# Tbcd, Tubulin-specific chaperone D in Mus musculus [Q8BYA0] (entries 1 to 163 of 326)

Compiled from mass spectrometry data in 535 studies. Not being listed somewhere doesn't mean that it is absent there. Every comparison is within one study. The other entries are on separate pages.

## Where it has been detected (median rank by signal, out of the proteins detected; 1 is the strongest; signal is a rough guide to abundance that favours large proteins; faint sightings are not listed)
• primary neurons: rank 110 of 9200 (1 study)
• MH22a cells: rank 230 of 6300 (1 study)
• γδT17 cells: rank 240 of 6100 (1 study)
• mini-oocytes: rank 340 of 6000 (1 study)
• lens fiber cells: rank 250 of 2300 (1 study)
• monocytic MDSCs: rank 260 of 1900 (1 study)
• LLC cells: rank 560 of 5500 (1 study)
• B16-F10 cells: rank 660 of 7400 (1 study)
• cortical astrocytes: rank 650 of 6500 (1 study)
• embryo head: rank 710 of 7400 (1 study)
• B16 cells: rank 680 of 5600 (1 study)
• cortical neurons (Mus musculus with West Nile virus): rank 680 of 4800 (1 study)
• skin fibroblasts: rank 730 of 5400 (1 study)
• Th2 cells: rank 870 of 7200 (2 studies, 780 to 960)
• N9 microglia: rank 840 of 6300 (1 study)
• MII oocytes: rank 780 of 5200 (3 studies, 680 to 1100)
• activated CD4+ T cells: rank 760 of 4600 (2 studies, 610 to 920)
• iKras PDAC cells: rank 830 of 5100 (1 study)
• NSC-34 cells: rank 930 of 6300 (1 study)
• RAW264.7 cells: rank 840 of 5100 (4 studies, 610 to 3700)
• germinal vesicle oocytes: rank 720 of 3800 (2 studies, 630 to 820)
• reticulocytes: rank 540 of 2000 (1 study)
• late 2-cell embryo: rank 880 of 5200 (2 studies, 610 to 1200)
• neocortex: rank 890 of 5100 (1 study)
• full-grown oocytes: rank 710 of 3200 (2 studies, 560 to 860)
• lens: rank 710 of 3100 (2 studies, 690 to 730)
• late 1-cell embryo: rank 930 of 5200 (2 studies, 650 to 1200)
• gonadal white adipocytes: rank 1100 of 7600 (1 study)
• Th17 cells: rank 1000 of 6000 (1 study)
• tear fluid: rank 450 of 1100 (1 study)
• LM3 cells: rank 1100 of 5800 (1 study)
• lung fibroblasts: rank 1200 of 7100 (1 study)
• spinal cord neural stem cells: rank 1100 of 5400 (1 study)
• gastruloids: rank 1100 of 5000 (1 study)
• oocytes: rank 910 of 3600 (4 studies, 420 to 1200)
• Ba/F3 cells: rank 1100 of 4900 (3 studies, 1000 to 1500)
• somites: rank 1400 of 7500 (1 study)
• 4-cell embryo: rank 660 of 1700 (4 studies, 420 to 1100)
• 2-cell embryo: rank 690 of 1800 (2 studies, 660 to 720)
• proximal colon: rank 1300 of 5900 (1 study)
• peripheral nerve: rank 880 of 2900 (1 study)
• lymph node T cells: rank 1400 of 7000 (1 study)
• distal colon: rank 1300 of 6000 (1 study)
• thalamus: rank 1500 of 8800 (1 study)
• glomeruli: rank 1600 of 9700 (1 study)
• ileum: rank 1300 of 6100 (1 study)
• bone marrow inflammatory monocytes: rank 1400 of 6700 (1 study)
• naive CD4+ T cells: rank 1100 of 4200 (2 studies, 990 to 1200)
• ML-1 cells: rank 1400 of 7000 (1 study)
• anterior presomitic mesoderm: rank 1500 of 7500 (1 study)
• blood progenitor cells: rank 1600 of 8300 (1 study)
• posterior presomitic mesoderm: rank 1500 of 7400 (1 study)
• muscle satellite cells: rank 900 of 2700 (1 study)
• AML cells: rank 1300 of 5600 (1 study)
• forebrain: rank 1500 of 7600 (1 study)
• 8-cell embryo: rank 780 of 1900 (4 studies, 460 to 1000)
• cytotoxic T cells: rank 1500 of 6600 (5 studies, 1300 to 1700)
• embryonic cerebral cortex: rank 1400 of 6200 (2 studies, 1100 to 1800)
• 1-cell embryo: rank 810 of 2000 (2 studies, 800 to 810)
• mammary tumor cells: rank 940 of 2700 (1 study)
• granulosa cells: rank 1000 of 3200 (1 study)
• E0771 cells: rank 1400 of 6000 (1 study)
• C2C12 cells: rank 1400 of 6100 (2 studies, 1400 to 1500)
• preosteoclasts: rank 1400 of 5600 (1 study)
• embryo: rank 1400 of 5400 (2 studies, 960 to 1800)
• fibroblasts: rank 1500 of 6400 (2 studies, 1300 to 1700)
• bone marrow pro/pre-B cells: rank 1200 of 4200 (1 study)
• metaphase II oocytes: rank 770 of 1600 (1 study)
• NIH-3T3 cells: rank 1300 of 4600 (6 studies, 870 to 2100)
• activated splenocytes: rank 1400 of 5000 (1 study)
• intestinal crypts: rank 1200 of 3800 (2 studies, 1100 to 1200)
• activated B cells: rank 1700 of 7800 (2 studies)
• MIN6 cells: rank 1800 of 8300 (1 study)
• T-cell blasts: rank 1300 of 4100 (1 study)
• cortical neurons: rank 1400 of 5200 (8 studies, middle half 1200 to 1800)
• primary myoblasts: rank 1600 of 6000 (1 study)
• calvarial osteoblasts: rank 1400 of 4800 (1 study)
• reprogrammed hepatocytes: rank 1300 of 3800 (1 study)
• colon (Mus musculus with Citrobacter rodentium): rank 1400 of 4700 (1 study)
• head: rank 1600 of 5800 (1 study)
• sciatic nerve: rank 1500 of 5500 (6 studies, 560 to 2900)
• bEnd.3 cells: rank 1500 of 5300 (2 studies, 1100 to 1900)
• liver sinusoidal endothelial cells: rank 1700 of 6500 (1 study)
• cortex: rank 1700 of 6700 (1 study)
• embryonic fibroblasts: rank 1600 of 5900 (22 studies, middle half 1100 to 2500)
• dorsal root ganglion: rank 1900 of 7900 (3 studies, 1100 to 1900)
• neuroblastoma tumor: rank 1900 of 8200 (2 studies, 1700 to 2100)
• MutuDC cells: rank 1700 of 6400 (1 study)
• visceral adipose tissue: rank 2000 of 8700 (1 study)
• liver endothelial cells: rank 1400 of 4100 (1 study)
• Neuro-2a cells: rank 1800 of 6900 (3 studies, 990 to 1900)
• tenocytes: rank 1700 of 6200 (1 study)
• morula: rank 1100 of 2400 (4 studies, 600 to 1500)
• mIMCD-3 cells: rank 1600 of 5100 (2 studies, 1300 to 1900)
• bone marrow-derived macrophages: rank 1700 of 5600 (10 studies, middle half 1000 to 2500)
• glomerulus: rank 1800 of 6100 (3 studies, 1700 to 4000)
• pericytes: rank 1700 of 5000 (1 study)
• ventral tegmental area: rank 1300 of 3200 (1 study)
• gastric epithelial cells: rank 1600 of 4400 (1 study)
• spinal cord macrophages: rank 2200 of 8400 (1 study)
• pancreatic cancer cells: rank 2000 of 7100 (1 study)
• B cells: rank 2000 of 6800 (2 studies, 990 to 3000)
• pre-B cells: rank 1400 of 3100 (1 study)
• midbrain: rank 1700 of 5100 (1 study)
• spleen B cells: rank 1900 of 5900 (2 studies, 1800 to 2000)
• sperm: rank 1700 of 4600 (2 studies, 1500 to 1900)
• lung tumor: rank 1700 of 5000 (2 studies, 1700 to 1800)
• 3T3-L1 adipocytes: rank 1300 of 3000 (1 study)
• bone marrow neutrophils: rank 1600 of 4000 (3 studies, 730 to 2000)
• podocytes: rank 1800 of 5500 (2 studies, 1700 to 2000)
• peritoneal mast cells: rank 1700 of 4700 (1 study)
• KPK cells: rank 1500 of 3700 (1 study)
• neural progenitor cells: rank 1700 of 4600 (2 studies, 1500 to 1900)
• retinal progenitor cells: rank 1700 of 4700 (1 study)
• pancreatic islets: rank 2100 of 7200 (4 studies, 2100 to 2400)
• pancreas: rank 2200 of 7000 (3 studies, 870 to 3200)
• spinal cord: rank 1500 of 3400 (4 studies, 1400 to 1800)
• hepatoma cells: rank 2400 of 8600 (1 study)
• CD8+ T cells: rank 2100 of 6600 (13 studies, middle half 1700 to 2400)
• embryonic stem cells: rank 1900 of 5200 (21 studies, middle half 1400 to 2700)
• thymus: rank 2400 of 7800 (3 studies, 1700 to 2900)
• nucleus pulposus: rank 1700 of 4300 (1 study)
• spleen: rank 2200 of 7000 (10 studies, middle half 1700 to 2900)
• subcutaneous adipose tissue: rank 2100 of 6200 (2 studies, 1800 to 2400)
• intestinal organoids: rank 1800 of 4600 (3 studies, 1400 to 3100)
• induced regulatory T cells: rank 1700 of 3800 (1 study)
• NCU10K cells: rank 1600 of 3600 (1 study)
• lung: rank 2200 of 6300 (14 studies, middle half 1500 to 2400)
• Paneth cells (Mus musculus with Salmonella enterica): rank 1800 of 4600 (1 study)
• Pfa1 cells: rank 1700 of 4100 (1 study)
• leukemia stem cells: rank 2100 of 6100 (2 studies, 2000 to 2300)
• MPC3 cells: rank 1400 of 2500 (1 study)
• Paneth cells: rank 1900 of 4600 (1 study)
• testis: rank 2100 of 5900 (7 studies, 910 to 4800)
• cancer-associated fibroblasts: rank 2100 of 5500 (1 study)
• CD4+ T cells: rank 2400 of 7100 (7 studies, 1700 to 2800)
• T cells: rank 2200 of 6100 (3 studies, 1400 to 2200)
• cortical GFP-negative cells: rank 1900 of 4700 (1 study)
• IMG microglial cells: rank 2500 of 7700 (2 studies)
• cerebral cortex: rank 2000 of 5000 (11 studies, middle half 1800 to 2600)
• paw skin: rank 2400 of 6900 (2 studies, 2100 to 2600)
• Pfa1 embryonic fibroblasts: rank 1500 of 2800 (1 study)
• brain: rank 2200 of 5800 (35 studies, middle half 1700 to 2900)
• corpus callosum: rank 2000 of 5100 (2 studies, 1600 to 2500)
• olfactory bulb: rank 1700 of 3600 (3 studies, 1300 to 3500)
• AML12 cells: rank 1800 of 4100 (3 studies, 1100 to 2400)
• ear dermis: rank 1300 of 2000 (1 study)
• epididymal white adipose tissue: rank 2100 of 5500 (4 studies, 800 to 2900)
• bone marrow: rank 2500 of 7600 (2 studies, 2200 to 2800)
• spinal cord stem cell cultures: rank 2000 of 4900 (1 study)
• hippocampal neurons: rank 2500 of 7300 (2 studies, 2200 to 2800)
• colon: rank 2000 of 4400 (8 studies, middle half 1900 to 3000)
• ovary: rank 2500 of 6900 (2 studies, 1800 to 3200)
• hypothalamus: rank 2400 of 6200 (6 studies, 1700 to 2700)
• naive CD8+ T cells: rank 2100 of 4700 (2 studies, 2000 to 2200)
• blastocyst: rank 2200 of 5200 (2 studies, 2100 to 2300)
• lung neutrophils: rank 1900 of 4000 (2 studies)
• hippocampus: rank 2100 of 4900 (28 studies, middle half 1700 to 2700)
• cardiac outflow tract: rank 2400 of 6200 (1 study)
• striatum: rank 2300 of 5700 (7 studies, 1900 to 3400)
• cortical cultures (Mus musculus with Human alphaherpesvirus 1): rank 1900 of 4100 (1 study)
• kidney glomerulus: rank 2900 of 8800 (1 study)
• cultured microglia: rank 2600 of 7000 (1 study)